## Proteins co-purifying with FLAG-tagged MAGOH-Δ37 exon-skipping isoform from human HEK-293 cells

MAGOH normally partners with RBM8A (Y14) and EIF4A3 in the exon junction complex, which marks spliced mRNAs and affects their export, translation and nonsense-mediated decay. MAGOH-Δ37 is an isoform that arises by exon skipping. In this experiment, FLAG-tagged MAGOH-Δ37 was overexpressed in HEK-293 cells and pulled down with anti-FLAG magnetic beads. Co-purifying proteins were compared by label-free mass spectrometry against anti-FLAG pull-downs from control cells without the MAGOH bait.

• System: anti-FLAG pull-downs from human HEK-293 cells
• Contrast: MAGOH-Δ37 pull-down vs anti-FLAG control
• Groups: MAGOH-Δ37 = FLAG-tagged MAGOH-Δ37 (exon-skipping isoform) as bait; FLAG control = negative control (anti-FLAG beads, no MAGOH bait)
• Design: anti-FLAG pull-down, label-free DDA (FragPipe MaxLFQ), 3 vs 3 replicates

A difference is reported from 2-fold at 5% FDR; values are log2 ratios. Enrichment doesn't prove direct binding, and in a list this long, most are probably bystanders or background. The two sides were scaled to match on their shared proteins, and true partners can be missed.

Of 678 proteins tested, 136 were enriched.

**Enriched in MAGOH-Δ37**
MAGOH (Protein mago nashi homolog) [P61326]: +9.9, 3/3 agree; UBB (Polyubiquitin-B) [P0CG47]: +3.2, 3/3 agree; TUBA4A (Tubulin alpha-4A chain) [P68366]: +3.1, 3/3 agree; MATR3 (Matrin-3) [P43243]: +2.4, 3/3 agree; PRKDC (DNA-dependent protein kinase catalytic subunit) [P78527]: +2.2, 3/3 agree; DNAJA1 (DnaJ homolog subfamily A member 1) [P31689]: +2.2, 3/3 agree; HACD3 (Very-long-chain (3R)-3-hydroxyacyl-CoA dehydratase 3) [Q9P035]: +2.2, 3/3 agree; RPL4 (Large ribosomal subunit protein uL4) [P36578]: +2.1, 3/3 agree; TUBA1A (Tubulin alpha-1A chain) [Q71U36]: +2.1, 3/3 agree; TUBB (Tubulin beta chain) [P07437]: +2.1, 3/3 agree; CAD (Multifunctional protein CAD) [P27708]: +2.1, 3/3 agree; IRS4 (Insulin receptor substrate 4) [O14654]: +2.0, 3/3 agree; BAG2 (BAG family molecular chaperone regulator 2) [O95816]: +2.0, 3/3 agree; TUBB3 (Tubulin beta-3 chain) [Q13509]: +2.0, 3/3 agree; TOP1 (DNA topoisomerase 1) [P11387]: +2.0, 3/3 agree; RPL18A (Large ribosomal subunit protein eL20) [Q02543]: +2.0, 3/3 agree.
RCN2 (Reticulocalbin-2) [Q14257]: +1.9, 3/3 agree; ACTG1 (Actin gamma 1) [I3L4N8]: +1.8, 3/3 agree; DNAJA2 (DnaJ homolog subfamily A member 2) [O60884]: +1.8, 3/3 agree; TUBB4B (Tubulin beta-4B chain) [P68371]: +1.8, 3/3 agree; TUBB4A (Tubulin beta-4A chain) [P04350]: +1.8, 3/3 agree; TUBB2A (Tubulin beta-2A chain) [Q13885]: +1.8, 3/3 agree; EFHD2 (EF-hand domain-containing protein D2) [Q96C19]: +1.8, 3/3 agree; RCN1 (Reticulocalbin-1) [Q15293]: +1.8, 3/3 agree; CDK1 (Cyclin-dependent kinase 1) [P06493]: +1.6, 3/3 agree; MPRIP (Myosin phosphatase Rho interacting protein) [A0A494BZV2]: +1.6, 3/3 agree; RPL6 (Large ribosomal subunit protein eL6) [Q02878]: +1.6, 3/3 agree; RPL7 (Large ribosomal subunit protein uL30) [P18124]: +1.5, 3/3 agree; PPP1CB (Serine/threonine-protein phosphatase PP1-beta catalytic subunit) [P62140]: +1.5, 3/3 agree; YES1 (Tyrosine-protein kinase Yes) [P07947]: +1.5, 3/3 agree; RPL14 (Large ribosomal subunit protein eL14) [P50914]: +1.5, 3/3 agree; ADD1 (Alpha-adducin) [P35611]: +1.5, 3/3 agree.
TMOD3 (Tropomodulin-3) [Q9NYL9]: +1.5, 3/3 agree; SPECC1L (Cytospin-A) [Q69YQ0]: +1.5, 3/3 agree; RAI14 (Ankycorbin) [Q9P0K7]: +1.4, 3/3 agree; PHGDH (D-3-phosphoglycerate dehydrogenase) [O43175]: +1.4, 3/3 agree; RPL29 (Large ribosomal subunit protein eL29) [P47914]: +1.4, 3/3 agree; ABLIM1 (Actin-binding LIM protein 1) [F8W8M4]: +1.4, 3/3 agree; DBN1 (Drebrin) [Q16643]: +1.4, 3/3 agree; LIMA1 (LIM domain and actin-binding protein 1) [Q9UHB6]: +1.4, 3/3 agree; PPP1R9A (Neurabin-1) [Q9ULJ8]: +1.4, 3/3 agree; HSPA1A (Heat shock 70 kDa protein 1A) [P0DMV8]: +1.4, 3/3 agree; RPL3 (Large ribosomal subunit protein uL3) [P39023]: +1.3, 3/3 agree; SSR1 (Translocon-associated protein subunit alpha) [P43307]: +1.3, 3/3 agree; SVIL (Supervillin) [O95425]: +1.3, 3/3 agree; AMOT (Angiomotin) [Q4VCS5]: +1.3, 3/3 agree; MFGE8 (Lactadherin) [Q08431]: +1.3, 3/3 agree; PPP1CA (Serine/threonine-protein phosphatase PP1-alpha catalytic subunit) [P62136]: +1.3, 3/3 agree.
PPP1R9B (Neurabin-2) [Q96SB3]: +1.2, 3/3 agree; ADD3 (Gamma-adducin) [Q9UEY8]: +1.2, 3/3 agree; PPP1R12A (Protein phosphatase 1 regulatory subunit 12A) [O14974]: +1.2, 3/3 agree; PCNA (Proliferating cell nuclear antigen) [P12004]: +1.2, 3/3 agree; GNB1 (Guanine nucleotide-binding protein G(I)/G(S)/G(T) subunit beta-1) [P62873]: +1.2, 3/3 agree; GNAI2 (Guanine nucleotide-binding protein G(i) subunit alpha-2) [P04899]: +1.2, 3/3 agree; RPL13 (Large ribosomal subunit protein eL13) [P26373]: +1.2, 3/3 agree; RANGAP1 (Ran GTPase-activating protein 1) [P46060]: +1.2, 3/3 agree; HSP90AB1 (Heat shock protein HSP 90-beta) [P08238]: +1.2, 3/3 agree; NEXN (Nexilin) [Q0ZGT2]: +1.2, 3/3 agree; KIF11 (Kinesin-like protein KIF11) [P52732]: +1.2, 3/3 agree; LZTS2 (Leucine zipper putative tumor suppressor 2) [Q9BRK4]: +1.2, 3/3 agree; ITPRID2 (Protein ITPRID2) [P28290]: +1.2, 3/3 agree; CALU (Calumenin) [O43852]: +1.2, 3/3 agree; RPL27 (Large ribosomal subunit protein eL27) [P61353]: +1.2, 3/3 agree; KRT18 (Keratin, type I cytoskeletal 18) [P05783]: +1.2, 3/3 agree.
MAP1B (Microtubule-associated protein 1B) [P46821]: +1.2, 3/3 agree; CTNND1 (Catenin delta-1) [O60716]: +1.2, 3/3 agree; GNA11 (Guanine nucleotide-binding protein subunit alpha-11) [P29992]: +1.1, 3/3 agree; GNAI3 (Guanine nucleotide-binding protein G(i) subunit alpha-3) [P08754]: +1.1, 3/3 agree; ACTN1 (Alpha-actinin-1) [P12814]: +1.1, 3/3 agree; SPTAN1 (Spectrin alpha chain, non-erythrocytic 1) [Q13813]: +1.1, 3/3 agree; CTNNB1 (Catenin beta-1) [P35222]: +1.1, 3/3 agree; GNAI1 (Guanine nucleotide-binding protein G(i) subunit alpha-1) [P63096]: +1.1, 3/3 agree; RPL11 (Large ribosomal subunit protein uL5) [P62913]: +1.1, 3/3 agree; SPECC1 (Cytospin-B) [Q5M775]: +1.1, 3/3 agree; GNB4 (Guanine nucleotide-binding protein subunit beta-4) [Q9HAV0]: +1.1, 3/3 agree; FLNC (Filamin-C) [Q14315]: +1.1, 3/3 agree; ATP5F1C (ATP synthase F(1) complex subunit gamma, mitochondrial) [P36542]: +1.1, 3/3 agree; CFL2 (Cofilin-2) [Q9Y281]: +1.1, 3/3 agree; MYO1D (Unconventional myosin-Id) [O94832]: +1.1, 3/3 agree; SPTBN1 (Spectrin beta chain, non-erythrocytic 1) [Q01082]: +1.1, 3/3 agree.
HNRNPM (Heterogeneous nuclear ribonucleoprotein M) [P52272]: +1.1, 3/3 agree; RAC1 (Ras-related C3 botulinum toxin substrate 1) [P63000]: +1.0, 3/3 agree; EPB41L2 (Erythrocyte membrane protein band 4.1 like 2) [A0A994J5B1]: +1.0, 3/3 agree; EFHD1 (EF-hand domain-containing protein D1) [Q9BUP0]: +1.0, 3/3 agree; GNAS (Guanine nucleotide-binding protein G(s) subunit alpha isoforms short) [P63092]: +1.0, 3/3 agree.

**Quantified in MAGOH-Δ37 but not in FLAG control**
TNRC6B (Trinucleotide repeat-containing gene 6B protein) [Q9UPQ9]: 3/3 replicates; RSPRY1 (RING finger and SPRY domain-containing protein 1) [Q96DX4]: 3/3 replicates; HUWE1 (E3 ubiquitin-protein ligase HUWE1) [Q7Z6Z7]: 3/3 replicates; MYO18A (Unconventional myosin-XVIIIa) [Q92614]: 3/3 replicates; GCN1 (Stalled ribosome sensor GCN1) [Q92616]: 3/3 replicates; RANBP2 (E3 SUMO-protein ligase RanBP2) [P49792]: 3/3 replicates; TUBB6 (Tubulin beta-6 chain) [Q9BUF5]: 3/3 replicates; AHSA1 (Activator of 90 kDa heat shock protein ATPase homolog 1) [O95433]: 3/3 replicates; SLC25A10 (Mitochondrial dicarboxylate carrier) [Q9UBX3]: 3/3 replicates; TUBAL3 (Tubulin alpha chain-like 3) [A6NHL2]: 3/3 replicates; PPP1CC (Serine/threonine-protein phosphatase PP1-gamma catalytic subunit) [P36873]: 3/3 replicates; MCM4 (DNA replication licensing factor MCM4) [P33991]: 3/3 replicates; GET4 (Golgi to ER traffic protein 4 homolog) [Q7L5D6]: 3/3 replicates; SLC25A13 (Electrogenic aspartate/glutamate antiporter SLC25A13, mitochondrial) [Q9UJS0]: 3/3 replicates; TMEM33 (Transmembrane protein 33) [P57088]: 3/3 replicates; ESYT2 (Extended synaptotagmin-2) [A0FGR8]: 3/3 replicates; SLC25A11 (Mitochondrial 2-oxoglutarate/malate carrier protein) [Q02978]: 3/3 replicates; LIN7C (Protein lin-7 homolog C) [Q9NUP9]: 3/3 replicates; SLC25A1 (Tricarboxylate transport protein, mitochondrial) [P53007]: 3/3 replicates; DNAJB6 (DnaJ homolog subfamily B member 6) [O75190]: 3/3 replicates; H2AC21 (Histone H2A type 2-B) [Q8IUE6]: 3/3 replicates; MAGED2 (Melanoma-associated antigen D2) [Q9UNF1]: 3/3 replicates; DYNC1H1 (Cytoplasmic dynein 1 heavy chain 1) [Q14204]: 3/3 replicates; BAG6 (Large proline-rich protein BAG6) [P46379]: 3/3 replicates; FAF2 (FAS-associated factor 2) [Q96CS3]: 3/3 replicates; AKAP8L (A-kinase anchor protein 8-like) [Q9ULX6]: 3/3 replicates; DNAJC7 (DnaJ homolog subfamily C member 7) [Q99615]: 3/3 replicates; DNAJB2 (DnaJ homolog subfamily B member 2) [P25686]: 3/3 replicates.
SLC25A4 (ADP/ATP translocase 1) [P12235]: 3/3 replicates; RPL15 (Large ribosomal subunit protein eL15) [P61313]: 3/3 replicates; KEAP1 (Kelch-like ECH-associated protein 1) [Q14145]: 3/3 replicates; CDIPT (CDP-diacylglycerol--inositol 3-phosphatidyltransferase) [O14735]: 3/3 replicates; SLC16A1 (Monocarboxylate transporter 1) [P53985]: 3/3 replicates; DHCR7 (7-dehydrocholesterol reductase) [Q9UBM7]: 3/3 replicates; HAX1 (HCLS1-associated protein X-1) [O00165]: 3/3 replicates; GNA13 (Guanine nucleotide-binding protein subunit alpha-13) [Q14344]: 3/3 replicates; MLF2 (Myeloid leukemia factor 2) [Q15773]: 3/3 replicates; FAR1 (Fatty acyl-CoA reductase 1) [Q8WVX9]: 3/3 replicates; PGAM5 (Serine/threonine-protein phosphatase PGAM5, mitochondrial) [Q96HS1]: 3/3 replicates; ATP2A2 (Sarcoplasmic/endoplasmic reticulum calcium ATPase 2) [P16615]: 3/3 replicates; LZTS3 (Leucine zipper putative tumor suppressor 3) [O60299]: 3/3 replicates; SCD (Stearoyl-CoA desaturase) [O00767]: 3/3 replicates; PLEKHG3 (Pleckstrin homology and RhoGEF domain containing G3) [A0A8C8NWT4]: 3/3 replicates; PSAP (Prosaposin) [P07602]: 3/3 replicates; ATP1A1 (Sodium/potassium-transporting ATPase subunit alpha-1) [P05023]: 3/3 replicates; CLU (Clusterin) [P10909]: 3/3 replicates; PDLIM7 (PDZ and LIM domain protein 7) [Q9NR12]: 3/3 replicates; TARS1 (Threonine--tRNA ligase 1, cytoplasmic) [P26639]: 3/3 replicates; PFKP (ATP-dependent 6-phosphofructokinase, platelet type) [Q01813]: 3/3 replicates; TRIM28 (Transcription intermediary factor 1-beta) [Q13263]: 3/3 replicates; KGD4 (Alpha-ketoglutarate dehydrogenase component 4) [P82909]: 3/3 replicates.

The known exon junction complex partners EIF4A3 and PYM1 are not among the most enriched proteins with this isoform. Chaperones and quality-control factors stand out instead, including DNAJA1, DNAJA2, BAG2, AHSA1, GET4, ubiquitin and the E3 ligase HUWE1. These proteins often bind overexpressed or poorly folded proteins. Tubulins and SLC25 mitochondrial carriers are also enriched and are frequent pull-down background.